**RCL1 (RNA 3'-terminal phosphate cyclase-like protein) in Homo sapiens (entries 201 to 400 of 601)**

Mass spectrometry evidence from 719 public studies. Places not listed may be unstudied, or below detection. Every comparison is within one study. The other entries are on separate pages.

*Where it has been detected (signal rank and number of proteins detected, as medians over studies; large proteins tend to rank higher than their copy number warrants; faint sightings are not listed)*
NLF cells	#2000 of 3600 (1 study)
KM12C cells	#2800 of 6800 (1 study)
UT-7 cells	#2600 of 5900 (1 study)
A-498 cells	#3000 of 7400 (1 study)
DLD-1 cells	#2200 of 3800 (9 studies, middle half 2100 to 2200)
KBM-7 cells	#3000 of 7500 (1 study)
pericytes	#2800 of 6500 (1 study)
Ramos cells	#2300 of 4300 (4 studies, 1400 to 2800)
T47D cells	#2700 of 5700 (4 studies, 2000 to 3100)
liver endothelial cells	#3200 of 8400 (1 study)
OE33 cells	#2400 of 4600 (2 studies, 1800 to 2900)
GAMG cells	#2900 of 7000 (2 studies, 2500 to 3400)
cholangiocytes	#3000 of 7500 (1 study)
1BR3-hTERT cells	#3000 of 7400 (1 study)
skin tumor	#2800 of 6500 (1 study)
MDA-MB-231 cells	#2700 of 5700 (17 studies, middle half 2300 to 3400)
BT-20 cells	#3200 of 8100 (1 study)
SK-N-SH cells (Homo sapiens with Severe acute respiratory syndrome coronavirus 2)	#2400 of 4600 (1 study)
urothelial tumoroids	#2200 of 3800 (1 study)
WPMY-1 cells	#2000 of 3100 (1 study)
blood outgrowth endothelial cells	#3300 of 8300 (1 study)
143B cells	#2400 of 4500 (1 study)
ME-1 cells	#2700 of 5800 (1 study)
hTERT RPE-1 cells	#3200 of 7800 (2 studies, 1900 to 4500)
naive pluripotent stem cells	#2400 of 4300 (1 study)
T24 cells	#3200 of 7700 (2 studies, 3000 to 3300)
PLB-985 cells	#2800 of 5900 (1 study)
iPSC-derived midbrain progenitor cells	#2900 of 6700 (1 study)
giant cell tumor of bone cells	#3000 of 7000 (1 study)
MOLT-4 cells	#2700 of 5600 (2 studies, 2600 to 2800)
Kasumi-1 cells	#2600 of 5200 (2 studies, 2400 to 2800)
fibroblasts (Homo sapiens with Murine respirovirus)	#3100 of 7300 (1 study)
astrocytes (Homo sapiens with Severe acute respiratory syndrome coronavirus 2)	#2700 of 5600 (1 study)
A549 cells (Homo sapiens with Influenza B virus)	#2700 of 5300 (1 study)
HFF-1 cells	#3100 of 7200 (2 studies, 2900 to 3300)
KMS-34 cells	#2500 of 4700 (1 study)
NBL-S cells	#2300 of 3900 (1 study)
leukemic stem/progenitor cells	#3200 of 7800 (1 study)
OMM2.3 cells	#2100 of 3300 (1 study)
A549 cells (Homo sapiens with Severe acute respiratory syndrome coronavirus 2)	#2800 of 6000 (2 studies, 2500 to 3200)
fibroblasts (Homo sapiens with human cytomegalovirus)	#3000 of 6600 (1 study)
OMM2.5 cells	#2100 of 3400 (1 study)
N/TERT keratinocytes	#2500 of 4700 (1 study)
glioma stem cells	#3400 of 8500 (2 studies, 3000 to 3800)
LN-229 cells	#2000 of 2900 (1 study)
urothelial tumor cells	#2300 of 3700 (1 study)
head and neck squamous cell carcinoma tumor	#3600 of 9200 (1 study)
kidney tubular epithelial cells	#3600 of 9200 (1 study)
OVCAR-8 cells	#3000 of 6300 (2 studies, 2900 to 3000)
A549-ACE2 cells (Homo sapiens with Severe acute respiratory syndrome coronavirus 2)	#2600 of 5000 (2 studies, 2600 to 2700)
HBEC3-KT cells	#2500 of 4600 (1 study)
QBI-293 cells	#3100 of 7000 (1 study)
RPMI-8226 cells	#2900 of 6200 (2 studies, 2700 to 3200)
OECM-1 cells	#3100 of 6700 (1 study)
iPS cells	#2500 of 4300 (3 studies, 2000 to 2600)
SD-1 cells	#2800 of 5700 (1 study)
stem cell-derived cerebral organoids	#2800 of 5600 (1 study)
ChiPS4 cells	#2300 of 3900 (1 study)
umbilical vein endothelial cells	#2900 of 5900 (3 studies, 2600 to 3500)
HPAF-II cells	#2600 of 4900 (1 study)
cardiac endothelial cells	#3500 of 8400 (1 study)
HepAD38 cells	#2500 of 4400 (1 study)
SK-OV-3 cells	#2600 of 4900 (2 studies, 2500 to 2800)
low-grade serous ovarian carcinoma cell lines	#2800 of 5500 (1 study)
lung adenocarcinoma cells	#3200 of 7100 (2 studies, 1500 to 4900)
OCI-AML2 cells	#2800 of 5200 (2 studies, 2100 to 3400)
KG-1 cells	#3000 of 6000 (1 study)
telencephalic organoids	#2900 of 5900 (1 study)
HCT-15 cells	#2900 of 5900 (2 studies, 2500 to 3400)
foreskin fibroblasts	#2600 of 4800 (1 study)
BT-474 cells	#2900 of 5600 (3 studies, 2400 to 3200)
OV81.2 cells	#3300 of 7200 (1 study)
2102Ep cells	#2200 of 3200 (1 study)
breast tumor	#2500 of 4400 (2 studies, 2300 to 2800)
lymphoma cell lines	#3700 of 9100 (1 study)
Huh7 cells (Homo sapiens with SARS coronavirus)	#3100 of 6500 (1 study)
brain microvascular endothelial cells	#2800 of 5300 (3 studies, 2800 to 3100)
MV4-11 cells	#3200 of 6700 (5 studies, 2500 to 4200)
pericytes (Homo sapiens with Severe acute respiratory syndrome coronavirus 2)	#3100 of 6500 (1 study)
bone marrow plasma cells	#3000 of 5900 (1 study)
DAOY cells	#3000 of 5900 (2 studies, 2400 to 3600)
pericytes (Homo sapiens with Human immunodeficiency virus 1 with Severe acute respiratory syndrome coronavirus 2)	#3200 of 6500 (1 study)
SET-2 cells	#3000 of 5900 (1 study)
SK-HEP-1 cells	#2400 of 3600 (1 study)
colorectal cancer organoids	#3100 of 6200 (3 studies, 1700 to 3200)
cancer-associated fibroblasts	#3200 of 6700 (2 studies, 3000 to 3500)
induced regulatory T cells	#2300 of 3500 (1 study)
CD34+ bone marrow cells	#2500 of 4100 (1 study)
MCF7 and T47D cells	#3400 of 7400 (1 study)
BT40 cells	#2700 of 4600 (1 study)
HPNE cells	#2800 of 4900 (1 study)
memory T cells	#3000 of 5500 (1 study)
colon organoids	#3500 of 7500 (1 study)
HFFF-TERT fibroblasts	#3300 of 6900 (2 studies, 3200 to 3500)
TT cells	#3600 of 8100 (1 study)
Expi293F cells	#2300 of 3400 (1 study)
NCI-H2030 cells	#3000 of 5600 (2 studies, 2900 to 3200)
LM3 cells	#2900 of 5300 (1 study)
AML blasts	#2900 of 5000 (1 study)
ACHN cells	#2400 of 3400 (1 study)
iPSC-derived macrophages	#3900 of 9100 (1 study)
LS1034 cells	#3600 of 7900 (1 study)
prostate cancer organoids	#3400 of 7100 (1 study)
A1847 cells	#2700 of 4400 (1 study)
enteroids	#3200 of 6300 (1 study)
THP-1 cells (Homo sapiens with Semliki Forest virus)	#2900 of 4900 (1 study)
MM.1S cells	#3100 of 5900 (7 studies, 2300 to 3800)
KG-1a cells	#3100 of 6000 (1 study)
VCaP cells	#3400 of 7100 (1 study)
C3A cells	#2400 of 3400 (1 study)
HPAC cells	#3200 of 6100 (1 study)
SEM cells	#3700 of 8100 (1 study)
activated CD4+ T cells	#2400 of 3400 (1 study)
AGS cells	#3300 of 6400 (2 studies, 3200 to 3400)
MEL202 R625G-DEG cells	#3700 of 7900 (1 study)
EOL-1 cells	#3200 of 5900 (1 study)
Hep3B2.1-7 cells	#3400 of 6600 (1 study)
SIG-M5 cells	#3200 of 5800 (1 study)
induced neurons	#3600 of 7600 (3 studies, 2500 to 3700)
tonsil	#2900 of 5000 (1 study)
OCI-AML3 cells	#2700 of 4300 (3 studies, 2500 to 3700)
HUVEC-CS cells	#3200 of 5900 (1 study)
H9 embryonic stem cells	#2800 of 4600 (1 study)
OCI-AML5 cells	#3200 of 5900 (1 study)
endothelial cells	#2800 of 4300 (1 study)
BT-549 cells	#3500 of 7000 (3 studies, 2900 to 4600)
granulosa cells	#3200 of 5700 (1 study)
HFFF-TERT fibroblasts (Homo sapiens with Vaccinia virus)	#3500 of 6900 (2 studies, 3400 to 3600)
MFM223 and MDA-MB-231 cells	#3500 of 6900 (1 study)
HFF-1 cells (Homo sapiens with Human betaherpesvirus 5)	#3000 of 5100 (1 study)
K029A cells	#3400 of 6600 (1 study)
Capan-2 cells	#3000 of 4900 (1 study)
EBC-1 cells	#3600 of 7100 (1 study)
medulloblastoma	#3800 of 8200 (1 study)
HSMM-C3 cells	#2700 of 4100 (1 study)
osteosarcoma cells	#3600 of 7100 (1 study)
CD34+ hematopoietic stem/progenitor cells	#3600 of 7000 (1 study)
KM12L4a cells	#3200 of 5600 (1 study)
liver sinusoidal endothelial cells	#3500 of 6800 (1 study)
medulloblastoma tumor	#3900 of 8300 (1 study)
iPSC-derived cardiomyocytes	#3500 of 6500 (3 studies, 2100 to 4200)
coronary artery endothelial cells	#3000 of 4800 (1 study)
NB4 cells	#3300 of 6000 (1 study)
HaCaT cells	#3600 of 7100 (4 studies, 1000 to 3900)
A549-ACE2 cells	#3200 of 5400 (2 studies, 2500 to 3900)
THP-1 macrophages	#3200 of 5600 (4 studies, 2500 to 3800)
lentoid bodies	#4100 of 8700 (1 study)
RPE-1 cells	#2900 of 4600 (1 study)
NT2-D1 cells	#3000 of 4800 (1 study)
KURAMOCHI cells	#3100 of 5100 (1 study)
kidney	#3500 of 6400 (1 study)
cerebral organoids	#3600 of 6800 (5 studies, 2100 to 4800)
RS4;11 cells	#3400 of 5800 (1 study)
SKM-1 cells	#3400 of 6000 (1 study)
BJ-5ta cells	#3500 of 6400 (1 study)
HEK293A cells	#2900 of 4400 (1 study)
trophoblast stem cells	#3200 of 5200 (2 studies, 2900 to 3500)
Mono-Mac-6 cells	#3400 of 6000 (1 study)
Panc-1 cells	#3600 of 6600 (5 studies, 2600 to 3600)
skin organoid epidermis	#3700 of 7100 (1 study)
liver	#3600 of 6600 (2 studies, 3200 to 4000)
iPSC-derived neural cells	#4000 of 8300 (1 study)
HFFF2 cells (Homo sapiens with Human betaherpesvirus 5)	#3700 of 6800 (1 study)
ML-2 cells	#3400 of 5800 (1 study)
iPSC-derived cardioids	#3000 of 4600 (1 study)
skin fibroblasts	#3200 of 5000 (2 studies, 2900 to 3400)
AMO-1 cells	#3200 of 5300 (1 study)
AC16 cells	#3600 of 6500 (2 studies, 3100 to 4100)
organotypic epidermis	#3700 of 6700 (1 study)
Ewing sarcoma xenograft tumors (Homo sapiens with Mus musculus)	#3400 of 5600 (1 study)
KCNR cells	#4200 of 8700 (1 study)
intracellular in epithelial cells (Pseudomonas aeruginosa with Homo sapiens)	#2900 of 4200 (1 study)
pancreatic stellate cells	#2900 of 4200 (1 study)
HCCLM3 cells	#3500 of 5800 (1 study)
NCI-H1975 cells	#4000 of 7900 (1 study)
bone marrow mesenchymal stem cells	#3800 of 7100 (1 study)
peripheral blood mononuclear cells	#3600 of 6300 (3 studies, 3000 to 4300)
glioblastoma cells	#3900 of 7200 (1 study)
ovarian clear cell carcinoma cells	#3600 of 6100 (1 study)
SCC13 cells	#3000 of 4400 (1 study)
H4 cells	#3300 of 5100 (1 study)
mesenchymal stem cells	#3900 of 7200 (2 studies, 2900 to 5000)
HFFF-TERT fibroblasts (Homo sapiens with Human betaherpesvirus 5)	#3900 of 7000 (2 studies, 3400 to 4500)
pancreas	#3700 of 6200 (1 study)
LM2 cells	#4000 of 7400 (1 study)
COR-L24 cells	#4400 of 8500 (1 study)
jejunal enteroids	#3900 of 6700 (1 study)
Ewing sarcoma cells	#4100 of 7300 (1 study)
MM6 cells	#3700 of 5900 (1 study)
SKOV3-IP1 cells	#3800 of 6300 (1 study)
embryoid bodies	#4100 of 7200 (1 study)
urothelial cells (Homo sapiens with BK polyomavirus)	#4200 of 7500 (1 study)
urothelial cells	#4200 of 7500 (1 study)
lung	#4600 of 8800 (3 studies, 3200 to 5200)
intestinal epithelial cell monolayers	#3600 of 5500 (1 study)
PL-21 cells	#3700 of 5700 (1 study)
dermal fibroblasts	#3900 of 6200 (4 studies, 2500 to 4400)
liver metastasis	#4200 of 7000 (1 study)
double-positive cells	#3800 of 5800 (1 study)
retinal pigment epithelium	#4200 of 7100 (1 study)